# MT-CO1 (Cytochrome c oxidase subunit 1), Sus scrofa

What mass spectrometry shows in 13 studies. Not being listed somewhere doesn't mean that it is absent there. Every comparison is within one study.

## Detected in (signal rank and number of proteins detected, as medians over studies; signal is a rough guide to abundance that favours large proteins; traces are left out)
* sperm — no. 95 of 1700 (1 study)
* heart left ventricle — no. 170 of 3500 (1 study)
* duodenum — no. 220 of 3500 (1 study)
* stomach pylorus — no. 240 of 3000 (1 study)
* heart — no. 250 of 2400 (1 study)
* jejunum — no. 300 of 3500 (1 study)
* cecum — no. 560 of 3500 (1 study)
* ileum — no. 620 of 3300 (1 study)
* distal colon — no. 650 of 3200 (1 study)
* proximal colon — no. 900 of 3500 (1 study)
* cerebral cortex — no. 1100 of 4600 (1 study)
* kidney — no. 1000 of 3300 (1 study)
* longissimus dorsi muscle — no. 1500 of 5100 (1 study)
* pancreatic ductal organoids — no. 1900 of 8300 (1 study)
* stomach fundus — no. 1000 of 2400 (1 study)
* WSL cells — no. 1400 of 3600 (1 study)
* lung — no. 1800 of 6100 (1 study)
* liver — no. 1000 of 1900 (1 study)
* sperm — no. 1000 of 1800 (1 study)
* caudate nucleus — no. 2100 of 5100 (1 study)
* anterior pituitary cells — no. 4000 of 6400 (1 study)

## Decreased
* 6 months vs 0 months old, large-body Lijiang pigs, in longissimus dorsi muscle of large-body Lijiang pigs: 1.7x (n=3)
* 6 months vs 0 months old, small-body Lijiang pigs, in longissimus dorsi muscle of small-body Lijiang pigs: 2.7x (n=3)